Arabidopsis nucleoplasmic proteins captured by the pri-miR159a stem-loop RNA compared with empty streptavidin beads

Plant microRNAs are cut out of stem-loop regions of longer primary transcripts (pri-miRNAs) in the nucleus, and RNA-binding proteins help control this processing. Here, the stem-loop of pri-miR159a was transcribed in vitro with biotin, bound to streptavidin beads, and incubated with nucleoplasmic protein extract from the aerial parts of 14-day-old Arabidopsis thaliana Col-0 seedlings harvested at dusk. Proteins retained on the RNA-loaded beads were compared with those retained on empty beads.

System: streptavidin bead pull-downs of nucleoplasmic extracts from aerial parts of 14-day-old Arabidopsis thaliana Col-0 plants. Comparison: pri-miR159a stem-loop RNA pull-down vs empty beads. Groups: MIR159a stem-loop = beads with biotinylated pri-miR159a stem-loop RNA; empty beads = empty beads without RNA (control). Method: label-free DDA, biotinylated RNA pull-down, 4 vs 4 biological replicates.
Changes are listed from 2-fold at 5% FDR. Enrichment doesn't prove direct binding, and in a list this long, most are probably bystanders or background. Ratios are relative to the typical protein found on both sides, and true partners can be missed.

Of 595 proteins tested, 122 were enriched.

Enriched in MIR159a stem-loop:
* NFD2, Protein NUCLEAR FUSION DEFECTIVE 2  71×, 4/4 agree, q=6e-07
* AT1G80770.1, P-loop containing nucleoside triphosphate hydrolases superfamily protein  59×, 4/4 agree, q=2e-06
* CSTF50, Cleavage stimulation factor subunit 50  47×, 4/4 agree, q=3e-06
* At2g35410, RNA-binding (RRM/RBD/RNP motifs) family protein  42×, 4/4 agree, q=3e-07
* CSP1, Cold shock protein 1  31×, 4/4 agree, q=2e-06
* BPG2, GTP-binding protein BRASSINAZOLE INSENSITIVE PALE GREEN 2, chloroplastic  29×, 4/4 agree, q=5e-05
* U1A, U1 small nuclear ribonucleoprotein A  28×, 4/4 agree, q=0.002
* EMB2001, GTP-binding protein At2g22870  26×, 4/4 agree, q=5e-08
* CP33, RNA-binding protein CP33, chloroplastic  21×, 4/4 agree, q=7e-06
* At5g23400, Leucine-rich repeat (LRR) family protein  20×, 4/4 agree, q=5e-07
* UBA2C, UBP1-associated protein 2C  20×, 4/4 agree, q=5e-07
* AT4G09040, RNA-binding (RRM/RBD/RNP motifs) family protein  19×, 4/4 agree, q=0.0002
* AT4G22010.1, SKU5 similar 4  17×, 4/4 agree, q=4e-06
* At1g56110, homolog of nucleolar protein NOP56  17×, 4/4 agree, q=8e-05
* KAB1, Probable voltage-gated potassium channel subunit beta  14×, 4/4 agree, q=0.0003
* AT4G30330, Small nuclear ribonucleoprotein family protein  13×, 4/4 agree, q=0.0002
* RNJ, Ribonuclease J  13×, 4/4 agree, q=3e-06
* At3g12800, Peroxisomal 2,4-dienoyl-CoA reductase [(3E)-enoyl-CoA-producing]  13×, 4/4 agree, q=2e-06
* SMC1, Structural maintenance of chromosomes protein 1  13×, 4/4 agree, q=1e-05
* DRP2B, Dynamin-2B  12×, 4/4 agree, q=1e-05
* NTF2, Nuclear transport factor 2  10×, 4/4 agree, q=6e-06
* RZ1A, Glycine-rich RNA-binding protein RZ1A  10×, 4/4 agree, q=2e-05
* SMC3, Structural maintenance of chromosomes protein 3  8.9×, 4/4 agree, q=5e-06
* DRP1E, Phragmoplastin DRP1E  8.4×, 4/4 agree, q=2e-05
* BTR1, Protein BTR1  8.2×, 4/4 agree, q=0.0007
* At2g34810, Berberine bridge enzyme-like 16  8.1×, 4/4 agree, q=2e-05
* CP29B, RNA-binding protein CP29B, chloroplastic  7.9×, 4/4 agree, q=2e-06
* ISE2, DExH-box ATP-dependent RNA helicase DExH15 chloroplastic  7.9×, 4/4 agree, q=0.0004
* EXL4, Protein EXORDIUM-like 4  7.7×, 4/4 agree, q=3e-07
* SBT1.3, Subtilisin-like protease SBT1.3  7.6×, 4/4 agree, q=2e-05
* AT1G07930, GTP binding Elongation factor Tu family protein  7.4×, 4/4 agree, q=4e-07
* RH52, DEAD-box ATP-dependent RNA helicase 52  7.4×, 4/4 agree, q=8e-05
* DRP2A, Dynamin-2A  7.3×, 4/4 agree, q=8e-07
* AIR3, Subtilisin-like protease SBT5.3  7.2×, 4/4 agree, q=2e-06
* NOP5-1, Probable nucleolar protein 5-1  6.8×, 4/4 agree, q=0.003
* CP29A, 29 kDa ribonucleoprotein, chloroplastic  6.6×, 4/4 agree, q=2e-06
* CRB, 12S seed storage protein CRB  6.4×, 4/4 agree, q=0.0002
* RSZ22, Serine/arginine-rich splicing factor RSZ22  6.3×, 4/4 agree, q=2e-05
* RH14/RH46, DEAD-box ATP-dependent RNA helicase 14  6.1×, 4/4 agree, q=1e-05
* At1g09640, Probable elongation factor 1-gamma 1  5.9×, 4/4 agree, q=4e-05
* LPR2, Multicopper oxidase LPR2  5.8×, 4/4 agree, q=2e-06
* AT4G23820.1, Pectin lyase-like superfamily protein  5.8×, 4/4 agree, q=4e-06
* PRORP1, Proteinaceous RNase P 1, chloroplastic/mitochondrial  5.7×, 4/4 agree, q=8e-05
* RH37, DEAD-box ATP-dependent RNA helicase 37  5.6×, 4/4 agree, q=4e-06
* EIF2B, Eukaryotic translation initiation factor 2 subunit beta  5.6×, 4/4 agree, q=7e-06
* AT5G21105, Plant L-ascorbate oxidase  5.5×, 4/4 agree, q=0.008
* DRP1A, Phragmoplastin DRP1A  5.4×, 4/4 agree, q=5e-06
* TOC34, Translocase of chloroplast 34, chloroplastic  5.4×, 3/3 agree, q=0.003
* RH26, DEAD-box ATP-dependent RNA helicase 26  5.3×, 4/4 agree, q=1e-05
* PAB4, Polyadenylate-binding protein 4  5.1×, 4/4 agree, q=0.003
* At1g30230, Elongation factor 1-delta 1  5.1×, 4/4 agree, q=9e-05
* WHY3, Single-stranded DNA-binding protein WHY3, chloroplastic  4.9×, 4/4 agree, q=0.003
* RLM3, Disease resistance protein RLM3  4.8×, 4/4 agree, q=7e-05
* CRC, 12S seed storage protein CRC  4.7×, 4/4 agree, q=0.0001
* EXO, Protein EXORDIUM  4.7×, 4/4 agree, q=4e-05
* HTH, Protein HOTHEAD  4.5×, 4/4 agree, q=4e-06
* SCPL46, Serine carboxypeptidase-like 46  4.5×, 4/4 agree, q=7e-05
* RH25, DEAD-box ATP-dependent RNA helicase 25  4.4×, 4/4 agree, q=0.001
* At5g07030, Eukaryotic aspartyl protease family protein  4.3×, 4/4 agree, q=3e-05
* At1g57720, Probable elongation factor 1-gamma 2  4.3×, 4/4 agree, q=0.002
* At2g34160, Uncharacterized protein At2g34160  4.3×, 4/4 agree, q=3e-05
* AT1G01080, RNA-binding (RRM/RBD/RNP motifs) family protein  4.3×, 4/4 agree, q=0.002
* At5g19510, Elongation factor 1-beta 2  4.2×, 4/4 agree, q=1e-05
* AT5G11480.1, P-loop containing nucleoside triphosphate hydrolases superfamily protein  4.2×, 4/4 agree, q=2e-06
* EXPA1, Expansin-A1  4×, 4/4 agree, q=3e-06
* At5g14460, Pseudouridine synthase family protein  3.9×, 4/4 agree, q=0.002
* CRA1, 12S seed storage protein CRA1  3.9×, 4/4 agree, q=0.003
* AT5G44500, Small nuclear ribonucleoprotein family protein  3.9×, 4/4 agree, q=0.009
* CRYD, Cryptochrome DASH, chloroplastic/mitochondrial  3.9×, 4/4 agree, q=0.0004
* RZ1C, Glycine-rich RNA-binding protein RZ1C  3.8×, 4/4 agree, q=5e-05
* At1g04170, eukaryotic translation initiation factor 2 gamma subunit  3.4×, 4/4 agree, q=2e-06
* HEXO3, Beta-hexosaminidase 3  3.4×, 4/4 agree, q=3e-06
* CP31A, 31 kDa ribonucleoprotein, chloroplastic  3.4×, 4/4 agree, q=8e-05
* At1g27090, glycine-rich protein  3.3×, 4/4 agree, q=0.003
* PAB8, Polyadenylate-binding protein 8  3.3×, 4/4 agree, q=0.002
* RH11, DEAD-box ATP-dependent RNA helicase 11  3.3×, 4/4 agree, q=0.0002
* PME16, Probable pectinesterase/pectinesterase inhibitor 16  3.2×, 4/4 agree, q=0.004
* SDN3, Small RNA degrading nuclease 3  3.2×, 4/4 agree, q=0.003
* At5g44400, Berberine bridge enzyme-like 26  3.1×, 4/4 agree, q=1e-05
* NOP5-2, Probable nucleolar protein 5-2  3.1×, 4/4 agree, q=1e-05
* AGP31, Non-classical arabinogalactan protein 31  3×, 4/4 agree, q=0.0002
* EXPA11, Expansin-A11  3×, 4/4 agree, q=4e-05
* At4g26910, Dihydrolipoyllysine-residue succinyltransferase component of 2-oxoglutarate dehydrogenase complex 2, mitochondrial  2.9×, 4/4 agree, q=8e-05
* RH3, DEAD-box ATP-dependent RNA helicase 3, chloroplastic  2.8×, 4/4 agree, q=0.02
* AT1G29050.1, TRICHOME BIREFRINGENCE-LIKE 38  2.8×, 4/4 agree, q=0.003
* At3g22120, cell wall-plasma membrane linker protein  2.7×, 4/4 agree, q=0.0006
* At5g19580, glyoxal oxidase-related protein  2.6×, 4/4 agree, q=0.02
* At3g20820, Leucine-rich repeat (LRR) family protein  2.6×, 4/4 agree, q=6e-06
* At1g73620, Pathogenesis-related thaumatin superfamily protein  2.6×, 4/4 agree, q=0.03
* AT2G39670, Radical SAM superfamily protein  2.6×, 4/4 agree, q=0.003
* AT5G20160, Ribosomal protein L7Ae/L30e/S12e/Gadd45 family protein  2.6×, 4/4 agree, q=7e-05
* At3g55430, O-Glycosyl hydrolases family 17 protein  2.5×, 4/4 agree, q=7e-05
* GGT1, Glutathione hydrolase 1  2.4×, 4/4 agree, q=0.0001
* NANA, Aspartic proteinase NANA, chloroplast  2.4×, 4/4 agree, q=3e-05
* SBT1.8, Subtilisin-like protease SBT1.8  2.3×, 4/4 agree, q=2e-05
* SBT1.2, Subtilisin-like protease SBT1.2  2.3×, 4/4 agree, q=0.001
* At5g11900, Translation initiation factor SUI1 family protein  2.2×, 4/4 agree, q=0.04
* CBF5, H/ACA ribonucleoprotein complex subunit 4  2.2×, 4/4 agree, q=0.004
* AT3G08030, Protein of unknown function, DUF642  2.2×, 4/4 agree, q=0.003
* BDX, Protein BIIDXI  2.1×, 4/4 agree, q=0.002
* GASA14, Gibberellin-regulated protein 14  2.1×, 4/4 agree, q=0.005
* EIF2A, Eukaryotic translation initiation factor 2 subunit alpha  2.1×, 4/4 agree, q=0.008
* RPL6, Large ribosomal subunit protein uL6c  2.1×, 4/4 agree, q=0.008
* SCPL25, Serine carboxypeptidase-like 25  2×, 4/4 agree, q=0.0002
* EMB2761, Threonine--tRNA ligase, chloroplastic/mitochondrial 2  2×, 4/4 agree, q=0.002
* U2A', U2 small nuclear ribonucleoprotein A'  2×, 4/4 agree, q=0.002

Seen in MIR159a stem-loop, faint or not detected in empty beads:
* PURA1, Transcription factor Pur-alpha 1  4/4 replicates
* CSTF77, Cleavage stimulation factor subunit 77  4/4 replicates
* At5g18550/At3g06410, Zinc finger CCCH domain-containing protein 58  4/4 replicates
* PEP, RNA-binding KH domain-containing protein PEPPER  4/4 replicates
* ZFN1, Zinc finger CCCH domain-containing protein 33  4/4 replicates
* FLK, Flowering locus K homology domain  4/4 replicates
* CSTF64, Cleavage stimulating factor 64  4/4 replicates
* OSB4, Protein OSB4, chloroplastic  4/4 replicates
* At3g13160, Small ribosomal subunit protein mS79 (rPPR3b)  4/4 replicates
* AT1G24090.1, RNase H family protein  4/4 replicates
* AT3G52660.1, RNA-binding (RRM/RBD/RNP motifs) family protein  4/4 replicates
* At5g06770, Zinc finger CCCH domain-containing protein 52  4/4 replicates
* AT2G45730.1, eukaryotic initiation factor 3 gamma subunit family protein  4/4 replicates
* RNL, tRNA ligase 1  4/4 replicates
* HUA1, Zinc finger CCCH domain-containing protein 37  4/4 replicates
* APUM1/APUM2/APUM3, Pumilio homolog 1  4/4 replicates

Many of the most enriched proteins are RNA-binding factors, including the mRNA 3′-end cleavage stimulation factor subunits CSTF50, CSTF64 and CSTF77, the U1 snRNP protein U1A, the KH-domain proteins FLK and PEPPER, and several CCCH zinc-finger proteins. Some chloroplast and cell-wall proteins, such as TOC159, an expansin, a pectate lyase and a cell-wall invertase, are also enriched; they likely reflect carry-over in the extract and nonspecific binding to RNA. Because the control is empty beads rather than an unrelated RNA, enrichment shows RNA binding in general, not specificity for this hairpin.